**Felis catus A0A5F5XM97 (Anaphylatoxin-like domain-containing protein)**

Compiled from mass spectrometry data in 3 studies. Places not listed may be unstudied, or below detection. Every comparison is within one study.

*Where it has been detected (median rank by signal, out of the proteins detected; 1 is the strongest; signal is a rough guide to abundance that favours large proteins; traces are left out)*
blood serum | rank 21 of 1600 (1 study)
connective tissue | rank 110 of 1800 (1 study)
urine | rank 94 of 200 (1 study)
adipose tissue | rank 150 of 350 (1 study)
skeletal muscle | rank 1100 of 2100 (1 study)